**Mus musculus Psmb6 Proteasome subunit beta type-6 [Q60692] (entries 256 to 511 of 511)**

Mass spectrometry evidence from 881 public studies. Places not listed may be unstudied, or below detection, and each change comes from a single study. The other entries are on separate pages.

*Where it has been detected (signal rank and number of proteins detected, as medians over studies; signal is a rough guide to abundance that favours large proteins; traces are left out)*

- mast cells  rank 1400 of 6600 (1 study)
- medial prefrontal cortex  rank 870 of 2400 (1 study)
- flexor digitorum brevis muscle  rank 730 of 1700 (1 study)
- lens  rank 990 of 3100 (2 studies, 910 to 1100)
- full-grown oocytes  rank 1000 of 3200 (2 studies, 760 to 1300)
- type II pneumocytes  rank 720 of 1600 (1 study)
- pelvis  rank 1400 of 6100 (1 study)
- T cells  rank 1300 of 5100 (4 studies, 780 to 2500)
- synovial fluid  rank 800 of 2000 (1 study)
- kidney cortex  rank 760 of 1700 (2 studies, 740 to 770)
- submandibular gland  rank 1100 of 3900 (1 study)
- spinal cord neural stem cells  rank 1400 of 5400 (1 study)
- prefrontal cortex  rank 1400 of 5600 (4 studies, 1100 to 1900)
- blood basophils  rank 1100 of 3700 (1 study)
- ventral tegmental area  rank 1100 of 3200 (1 study)
- glomerulus  rank 1200 of 4200 (5 studies, 430 to 1500)
- hippocampal slice culture  rank 780 of 1800 (1 study)
- heart infarct border zone  rank 1000 of 2900 (1 study)
- ear dermis  rank 830 of 2000 (1 study)
- CGR8 cells  rank 1500 of 6000 (1 study)
- colon (Mus musculus with Citrobacter rodentium)  rank 1300 of 4700 (1 study)
- muscle  rank 1100 of 3500 (2 studies, 970 to 1300)
- thalamus  rank 1400 of 5200 (2 studies, 960 to 1700)
- pancreatic cancer organoids  rank 1400 of 5100 (1 study)
- cortical astrocytes  rank 1500 of 6500 (1 study)
- peritoneal exudate cells  rank 1300 of 4700 (1 study)
- corpus callosum  rank 1400 of 5100 (2 studies, 1100 to 1600)
- astrocytes  rank 1600 of 6800 (2 studies, 610 to 2600)
- cornea (Mus musculus with Homo sapiens)  rank 560 of 830 (1 study)
- heart left ventricle  rank 1200 of 3500 (6 studies, 720 to 2700)
- cerebrospinal fluid  rank 880 of 2000 (2 studies, 610 to 1100)
- pancreatic ductal adenocarcinoma xenograft (Homo sapiens with Mus musculus)  rank 1100 of 2800 (1 study)
- nucleus accumbens  rank 840 of 1700 (4 studies, 370 to 990)
- preCFU-E bone marrow progenitors  rank 1400 of 4400 (1 study)
- reticulocytes  rank 920 of 2000 (1 study)
- induced regulatory T cells  rank 1300 of 3800 (1 study)
- cardiomyocytes  rank 1600 of 5800 (2 studies, 950 to 2300)
- spleen B cells  rank 1600 of 5900 (2 studies, 1400 to 1900)
- muscle satellite cells  rank 1100 of 2700 (1 study)
- naive CD8+ T cells  rank 1500 of 4700 (2 studies, 840 to 2100)
- back skin dermis  rank 930 of 1900 (1 study)
- brain endothelial cells  rank 1400 of 4300 (5 studies, 800 to 2800)
- cortical GFP-negative cells  rank 1400 of 3900 (2 studies, 1200 to 1500)
- lacrimal gland  rank 840 of 1500 (1 study)
- spleen T cells  rank 1300 of 3300 (1 study)
- LSK hematopoietic stem and progenitor cells  rank 860 of 1500 (1 study)
- quadriceps muscle  rank 1200 of 3100 (3 studies, 880 to 2000)
- circle of Willis  rank 1400 of 4000 (1 study)
- skin fibroblasts  rank 1600 of 5400 (1 study)
- LLC cells  rank 1700 of 5500 (1 study)
- lung fibroblasts  rank 2000 of 7100 (1 study)
- fetal liver HSPCs  rank 1400 of 3800 (1 study)
- abscess interface (Mus musculus with Staphylococcus aureus)  rank 1100 of 2200 (1 study)
- ventral mesencephalon  rank 900 of 1500 (1 study)
- TtT/GF cells  rank 1100 of 2000 (1 study)
- triceps brachii muscle  rank 1100 of 2000 (1 study)
- tibialis anterior muscle  rank 1100 of 2000 (3 studies, 650 to 1200)
- mesangial cells  rank 1400 of 3500 (1 study)
- B16 cells  rank 1800 of 5600 (1 study)
- trachea  rank 880 of 1300 (1 study)
- colon epithelial cells  rank 1700 of 4700 (5 studies, 750 to 4800)
- kidney (Mus musculus with Mouse kidney parvovirus)  rank 1200 of 2100 (1 study)
- alveolar type 2 cells  rank 1600 of 3700 (1 study)
- small intestine  rank 2100 of 6000 (2 studies, 870 to 3400)
- gastric epithelial cells  rank 1800 of 4400 (1 study)
- MutuDC cells  rank 2200 of 6400 (1 study)
- renal proximal tubule cells  rank 1200 of 2000 (1 study)
- glomerular endothelial cells  rank 1800 of 4000 (1 study)
- oocytes and preimplantation embryos  rank 1400 of 2600 (1 study)
- preMegE bone marrow progenitors  rank 1900 of 4200 (1 study)
- lung tumor  rank 2100 of 5000 (2 studies, 1300 to 2900)
- mini-oocytes  rank 2300 of 6000 (1 study)
- cortical thymic epithelial cells  rank 1600 of 2900 (1 study)
- liver sinusoidal endothelial cells  rank 2500 of 6500 (1 study)
- mammary xenograft tumor (Homo sapiens with Mus musculus)  rank 2800 of 8100 (1 study)
- intestinal crypts  rank 1900 of 3800 (2 studies, 1100 to 2800)
- spinal cord stem cell cultures  rank 2200 of 4900 (1 study)
- liver endothelial cells  rank 2000 of 4100 (1 study)
- hematopoietic stem cells  rank 2200 of 4900 (2 studies, 770 to 3700)
- B cells  rank 2600 of 6800 (2 studies, 1500 to 3800)
- Th17 cells  rank 2200 of 4600 (2 studies, 450 to 3900)
- tendon  rank 1600 of 2300 (1 study)
- diaphragm  rank 2800 of 6100 (1 study)
- embryo head  rank 3300 of 7400 (1 study)
- KPK cells  rank 2500 of 3700 (1 study)
- KP-1 cells  rank 2500 of 3600 (1 study)
- colon epithelium (Mus musculus with Citrobacter rodentium)  rank 3400 of 6300 (1 study)
- lymph node T cells  rank 3700 of 7000 (1 study)
- ML-1 cells  rank 4000 of 7000 (1 study)

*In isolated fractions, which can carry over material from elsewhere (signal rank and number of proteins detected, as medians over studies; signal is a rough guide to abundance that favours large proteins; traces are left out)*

- brain, peptide fraction (molecular weight cut-off filtrate)  rank 18 of 630 (1 study)
- C2C12 cells, nucleus  rank 110 of 5800 (1 study)
- stem cells, chromatin  rank 96 of 4300 (1 study)
- cortical cultures, culture medium (Mus musculus with Human alphaherpesvirus 1)  rank 150 of 2600 (1 study)
- gonadal white adipocytes, culture medium  rank 250 of 6900 (1 study)
- cortical cultures, culture medium  rank 150 of 2500 (1 study)
- small intestinal epithelial cells, cytosol  rank 230 of 4900 (1 study)
- hepatic stellate cells, cytosol  rank 190 of 3100 (1 study)
- MIN6 cells, culture medium  rank 120 of 1100 (1 study)
- neocortex, 80S ribosomes  rank 170 of 2200 (1 study)
- mesothelial cells, cytosol  rank 240 of 4200 (1 study)
- brain endothelial cells, extracellular vesicles  rank 270 of 4900 (1 study)
- embryonic tissues, ribosomes  rank 93 of 570 (1 study)
- forebrain, ribosome-enriched fraction  rank 79 of 400 (1 study)
- C2C12 cells, cytoplasm  rank 340 of 6900 (1 study)
- bone marrow neutrophils, neutrophil extracellular traps  rank 290 of 4600 (1 study)
- AML12 cells, extracellular vesicles  rank 65 of 240 (1 study)
- bone marrow neutrophils, neutrophil extracellular traps (Mus musculus with SFTS virus)  rank 280 of 4200 (1 study)
- embryonic fibroblasts, culture medium  rank 210 of 2300 (2 studies, 140 to 290)
- hippocampus, cytosol  rank 400 of 7800 (1 study)
- bone marrow c-Kit+ cells, culture medium  rank 150 of 1000 (1 study)
- cerebral cortex, cytosol  rank 420 of 8200 (1 study)
- cancer-associated fibroblasts, culture medium  rank 280 of 3400 (1 study)
- bone marrow-derived macrophages, culture medium  rank 170 of 1200 (1 study)
- pancreatic cancer cell lines, culture medium  rank 130 of 650 (1 study)
- pancreas, peptide fraction (molecular weight cut-off filtrate)  rank 120 of 510 (1 study)
- cortical neuron soma, soma  rank 390 of 5800 (1 study)
- macrophages, ribosomes  rank 210 of 1400 (1 study)
- RAW264.7 cells, culture medium  rank 150 of 680 (1 study)
- embryonic stem cells, cytosol  rank 340 of 3300 (1 study)
- brain microvessels, microvascular fragments  rank 580 of 9100 (1 study)
- dental epithelium, cytoplasm  rank 180 of 790 (1 study)
- cortical neuron neurites, neurites  rank 430 of 4500 (1 study)
- cytotoxic T cells, culture medium  rank 210 of 1000 (1 study)
- embryonic stem cells, ribosome-associated proteins  rank 170 of 730 (1 study)
- neocortex, polysomes  rank 290 of 2000 (1 study)
- astrocytes, culture medium  rank 390 of 3400 (1 study)
- frontal cortex, synaptosomes  rank 370 of 3000 (1 study)
- 9091 pancreatic cancer cells, culture medium  rank 350 of 2700 (1 study)
- skeletal muscle, soluble fraction  rank 390 of 3100 (1 study)
- embryonic stem cells, ribosome pellet  rank 190 of 730 (1 study)
- skeletal muscle, insoluble fraction  rank 310 of 1800 (1 study)
- liver, membranes  rank 430 of 3500 (1 study)
- SCLC cells, extracellular vesicles  rank 360 of 2300 (1 study)
- hepatocytes, culture medium  rank 280 of 1400 (1 study)
- bone marrow, cytoplasm  rank 660 of 7300 (1 study)
- adipocytes, extracellular vesicles  rank 250 of 1000 (1 study)
- dental epithelium, nucleus  rank 350 of 2000 (1 study)
- embryonic fibroblasts, cytoplasm  rank 360 of 2000 (1 study)
- lung, extracellular vesicles  rank 420 of 2600 (1 study)
- pancreatic cancer cells, culture medium  rank 450 of 2800 (1 study)
- heart, membranes  rank 440 of 2700 (1 study)
- C2C12 myotubes, culture medium  rank 300 of 1200 (1 study)
- embryonic stem cells, nucleus  rank 580 of 4200 (1 study)
- retina, membranes  rank 600 of 4200 (1 study)
- liver, extracellular vesicles  rank 350 of 1400 (1 study)
- embryonic fibroblasts, chromatin gradient fraction 2  rank 420 of 1900 (1 study)
- primary hepatocytes, culture medium  rank 520 of 2900 (1 study)
- hippocampus, soluble fraction  rank 380 of 1500 (1 study)
- brain endothelial cells, culture medium  rank 490 of 2000 (1 study)
- cerebral cortex, synaptic fraction  rank 450 of 1700 (1 study)
- hippocampus, synaptosomes  rank 910 of 6600 (2 studies, 770 to 1100)
- pancreas, soluble fraction  rank 720 of 4000 (1 study)
- cerebral cortex, synaptosomes  rank 1000 of 8100 (1 study)
- MH-S cells, extracellular vesicles  rank 780 of 4300 (1 study)
- cortical neurons, membranes  rank 520 of 1900 (1 study)
- heart left ventricle, soluble fraction  rank 740 of 3800 (1 study)
- pachytene/diplotene/diakinesis spermatocytes, chromatin  rank 540 of 2000 (1 study)
- E0771 LM2 cells, plasma membrane  rank 700 of 3300 (1 study)
- tail tendon, soluble fraction  rank 620 of 2600 (1 study)
- 8661 pancreatic cancer cells, culture medium  rank 630 of 2600 (1 study)
- iKras PDAC cells, OOPS organic phase  rank 670 of 2800 (1 study)
- kidney, nuclear extract  rank 1100 of 7200 (1 study)
- retina photoreceptor segments, photoreceptor segments  rank 740 of 3000 (1 study)
- liver, cytoplasm  rank 1100 of 6600 (1 study)
- inferior colliculus, synaptosome-enriched P2 fraction  rank 940 of 4700 (1 study)
- liver, post-nuclear supernatant  rank 850 of 3800 (1 study)
- embryonic fibroblasts, membranes  rank 850 of 3700 (1 study)
- GT1-7 cells, mitochondria  rank 830 of 3400 (1 study)
- GT1-7 cells, light organelle pellet  rank 840 of 3500 (1 study)
- liver, nuclear extract  rank 1200 of 6500 (1 study)
- retina outer nuclear layer, outer nuclear layer  rank 840 of 3200 (1 study)
- small intestinal epithelial cells, membranes  rank 1200 of 6400 (1 study)
- hippocampus, P2 membrane fraction  rank 850 of 2900 (1 study)
- lung, nuclear extract  rank 1400 of 7400 (1 study)
- mesothelial cells, membranes  rank 1700 of 6000 (1 study)
- striatum, synaptosomes  rank 2000 of 7800 (1 study)
- bone marrow, membranes  rank 2500 of 8500 (1 study)

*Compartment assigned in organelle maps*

- proteasome  kidney, liver, tibialis anterior muscle, E14TG2a cells
- cytosol  RAW264.7 cells

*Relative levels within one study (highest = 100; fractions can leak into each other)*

- thymus 100, lung 75, spleen 36, kidney 26
- liver 100, heart 97, skeletal muscle 91, gonadal adipose tissue 89, down to small intestine 9
- fractions of neural stem cells: cytosol 100, whole 48, nucleus 10
- fractions of 4T1 cells: 2800 g pellet 100, small extracellular vesicles 80, large extracellular vesicles 67, motile vesicles 46, down to blebbisomes 34

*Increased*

- conditioned medium of lethally irradiated mouse 3T3-J2 fibroblast feeder cells; low-quality vs standard-quality feeder layer, medium at 6 h: 2-fold (n=3)
- adipocyte-derived extracellular vesicles from epididymal white adipose tissue of male C57BL/6J mice, isolated by size-exclusion chromatography; obese vs lean mice, SEC-isolated AdEVs: 1.8-fold (n=4)
- whole aorta of Srf-floxed mice treated with tamoxifen; smooth muscle Srf knockout vs Cre-negative control: 1.6-fold (n=6)
- primary B cells from mouse lymph nodes, activated in culture; LPS + IL-4 stimulation vs naive: 1.9-fold (n=3)
- primary B cells from mouse lymph nodes; activated vs naive: 3.5-fold (n=3)
- CD19+ B cells sorted from lymph nodes of adult C57BL/6 mice; LPS and IL-4 (24 h) vs naive: 2-fold (n=3)
- B cells purified from lymph nodes of adult C57BL/6 mice; anti-CD40 (40 h) vs naive: 1.7-fold (n=3)
- B cells purified from lymph nodes of adult C57BL/6 mice; anti-CD40 + IL-4 (40 h) vs naive: 1.8-fold (n=3)
- B cells purified from lymph nodes of adult C57BL/6 mice; anti-IgM (40 h) vs naive: 2.9-fold (n=3)
- B cells purified from lymph nodes of adult C57BL/6 mice; anti-IgM + anti-CD40 (40 h) vs naive: 2.3-fold (n=3); this study has 2 more such comparisons
- blastocysts from C57BL/6J female x PWK/PhJ male mice, cultured in vitro from 8-cell embryos vs full-grown oocytes of C57BL/6J female mice; blastocyst vs full-grown oocyte: 1.7-fold (n=2)
- membrane fraction of bone marrow cells from INR leukemic mice co-cultured with bone marrow endothelial cells; Compound 27 Elovl1 inhibitor (7 days) vs vehicle: 2.1-fold (n=3)
- cochleae of male BALB/c mice vs cochleae of adult male BALB/c mice; neonatal vs normal-hearing adult: 1.9-fold (n=3)
- decellularized extracellular matrix of colon from mice; DSS colitis day 10 vs healthy: 1.6-fold (n=5)
- cultured mouse cells with mutant ZNG1 vs cultured mouse cells with wild-type ZNG1; ZNG1 mutant vs wild type, both with Beng50: 1.5-fold (n=4)
- mouse embryonic fibroblasts and early iPSC colonies during reprogramming with Yamanaka factors; day 3 vs day 0 of reprogramming, wild-type: 1.8-fold (n=3)
- frontal cortex of adult male C57BL/6 mice; chronic restraint stress vs no stress, both on Western diet: 1.9-fold (n=8)
- medium conditioned for 24 h by gonadal white adipose tissue adipocytes from high-fat-diet-fed mice; medium from Atg7 knockout adipocytes vs medium from wild type adipocytes, both on high-fat diet: 1.6-fold (n=4)
- hearts of 26-day-old Bud23 fl/fl mice; Bud23 knockout (Mck-Cre) vs Cre-negative littermate control: 1.6-fold (n=3)
- inguinal white adipose tissue of adult male C57BL/6J mice; high-fat diet-induced obesity vs chow-fed control: 2.1-fold (n=5)
- whole lenses of postnatal day 30 C57BL/6J mice vs whole lenses of postnatal day 1 C57BL/6J mice; postnatal day 30 vs postnatal day 1, wild type: 1.3-fold (n=3)
- cultured primary mouse mast cells; IgE, IL-4 and IL-33 vs untreated: 1.8-fold (n=4)
- matrix vesicles isolated from extracellular matrix of MC3T3-E1 mouse osteoblast cultures; day 21 vs day 7 of osteogenic differentiation: 1.5-fold (n=3)
- MutuDC dendritic cell line from mouse; CpG vs mock: 1.9-fold (n=3)
- naive CD4+ T cells purified from spleens of mice; 24 h activation with anti-CD3/CD28 vs resting, young mice: 2.7-fold (n=3)
- mouse NIH-3T3 fibroblasts; valinomycin vs vehicle: 1.9-fold (n=3)
- pancreatic islets of female mice; beta-cell Vps41 knockout vs floxed control: 1.6-fold (n=3)
- flow-sorted splenic CD4+ T cells from Plasmodium chabaudi-infected mice at day 6 of infection; activated (CD11a-positive) vs control (CD11a-negative) CD4+ T cells, in wild-type mice: 2-fold (n=3)
- flow-sorted splenic CD4+ T cells from Plasmodium chabaudi-infected mice at day 6 of infection; activated (CD11a-positive) vs control (CD11a-negative) CD4+ T cells, in P2rx7 knockout mice: 1.6-fold (n=3)
- subcutaneous white adipose tissue of male C57BL/6J mice; cold (5 °C) vs thermoneutral (30 °C), 3 weeks: 1.5-fold (n=5)

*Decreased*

- adipocyte-derived extracellular vesicles from epididymal white adipose tissue of male C57BL/6J mice, isolated by ultracentrifugation; obese vs lean mice, ultracentrifugation-isolated AdEVs: 1.8-fold (n=4)
- blood plasma of C57BL/6 (Black) mice; 12 days after Trypanosoma brucei brucei infection vs before infection, in control Black mice: 3.9-fold (n=3)
- blood plasma of haptoglobin-knockout mice; 12 days after Trypanosoma brucei brucei infection vs before infection, in haptoglobin-knockout mice: 2.6-fold (n=3)
- interscapular brown adipose tissue of mice; high-fat diet vs normal chow diet: 1.4-fold (n=4)
- brown adipose tissue of mice; 12 weeks high-fat diet vs chow diet, in wild type: 1.6-fold (n=4)
- mouse embryonic fibroblasts and early iPSC colonies during reprogramming with Yamanaka factors; CYLD-deficient vs wild-type, day 3 of reprogramming: 1.7-fold (n=3)
- mouse embryonic fibroblasts and early iPSC colonies during reprogramming with Yamanaka factors; CYLD-deficient vs wild-type, day 4 of reprogramming: 2.2-fold (n=3)
- conditioned Opti-MEM medium (secretome) of doxycycline-induced Cas9 mouse embryonic fibroblasts; Dmxl1 and Dmxl2 double knockout vs control sgRNA: 1.7-fold (n=5)
- extracellular vesicles from J774 mouse macrophage cultures; Coxiella burnetii infection vs uninfected: 1.6-fold
- livers of 5-week-old HyD-LIR flox/flox mice; hepatocyte-specific HyD-LIR-Venus expression (Alb-Cre) vs HyD-LIR flox/flox control without Cre: 1.4-fold
- liver of C57BL/6N-background mice; Apc/Smad4 intestinal cancer cachexia vs wild-type littermates, males: 1.4-fold (n=2)
- FACS-sorted microglia from brains of adult C57BL/6 mice; human P301L tau AAV vs control AAV, without prior alcohol: 1.5-fold (n=15)
- oocyte-like cells (mini-oocytes) induced in culture from mouse embryonic stem cells vs fully grown oocytes collected from ovaries of mice; 4F mini-oocytes (day 21) vs in vivo fully grown oocytes: 2.3-fold (n=3)
- oocyte-like cells (mini-oocytes) induced in culture from mouse embryonic stem cells vs fully grown oocytes collected from ovaries of mice; 8F mini-oocytes (day 21) vs in vivo fully grown oocytes: 1.8-fold (n=3)
- mouse NIH/3T3 fibroblasts; cycloheximide vs control: 1.8-fold (n=4)
- primary hepatocytes isolated from liver of adult male C57BL/6NTac mice and 2D-cultured vs liver of adult male C57BL/6NTac mice; 24 h 2D culture of primary hepatocytes vs whole liver: 2.7-fold (n=8)
- RAW264.7-Dox-Cas9 mouse macrophage cells with Cas9 induced by doxycycline; Psmb7 knockout vs ROSA control knockout, untreated: 1.6-fold (n=3)
- mouse RAW 264.7 macrophage cells; LPS (24 h) vs untreated: 13-fold (n=3)
- sorted male germ cells from mouse testis; zygotene vs leptotene spermatocytes: 1.9-fold (n=3)
- spleen of C57BL/6J mice; 4 weeks vs 1 week of age: 1.7-fold (n=10)

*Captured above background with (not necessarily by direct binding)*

- immunoprecipitates from the cytoplasmic fraction of mouse B16 melanoma cells; anti-EZH2 pull-down vs IgG control: 2.6-fold (n=3)
- immunoprecipitates from mouse C2C12 myoblasts transfected with CPEB1-mVenus; anti-mVenus IP of CPEB1-mVenus vs IgG control IP: quantified only in WT CPEB1 IP (n=2)
- affinity pull-downs from cultured mouse cells; TUBA4A pull-down vs GFP alone: quantified only in TUBA4A bait (n=8)
- pull-downs with avidin beads from mouse liver lysate; RACK2 pull-down vs beads without RACK2: 69-fold (n=2)

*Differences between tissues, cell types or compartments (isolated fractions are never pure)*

- extracellular vesicles from mouse 4T1 breast cancer cells; MoVes vs small EVs: 1.5-fold lower (n=3)
- extracellular vesicles from mouse 4T1 breast cancer cells; MoVes vs large EVs: 1.7-fold lower (n=3)
- Mus musculus; brain capillary fraction vs whole brain lysate: 2.9-fold lower (n=4)
- Mus musculus; isolated brain endothelial cells vs full brain tissue: 2.8-fold lower (n=4)
- Mus musculus; GFP-positive interneurons vs GFP-negative cells, both from sham mice: 1.5-fold higher (n=6)
- Mus musculus; cTECs vs mTECs: 1.3-fold lower (n=3)
- Mus musculus; abscess vs cortex, 4 days post infection: 5.1-fold lower (n=3)
- Mus musculus; abscess vs cortex, 10 days post infection: quantified only in Cortex 10 dpi (n=2)
- Mus musculus; liver vs brain: 1.4-fold higher (n=2)
- Mus musculus; lung vs kidney: 2.5-fold higher (n=3)
- Mus musculus nuclear extract; lung vs liver, ZT10: 2.1-fold lower (n=3)
- mouse neural stem cells; nucleus vs whole cell input: 4.9-fold lower (n=4)
- mouse neural stem cells; nucleus vs cytosol: 11-fold lower (n=4)
- Mus musculus; sorted mast cells vs total peritoneal exudate cells: 1.8-fold higher (n=6)
- Mus musculus; preCFU-E vs preMegE, both wild type: 1.7-fold higher (n=3)
- Mus musculus; epithelial cell-enriched fraction vs whole jejunum tissue: 1.5-fold lower (n=9)
- Mus musculus T-cell blasts; TIS vs parental cell lysate: 1.9-fold lower (n=3)
- Mus musculus T-cell blasts; exosomes vs parental cell lysate: 1.6-fold higher (n=3)
- Mus musculus; thymus vs spleen: 2.4-fold higher (n=3)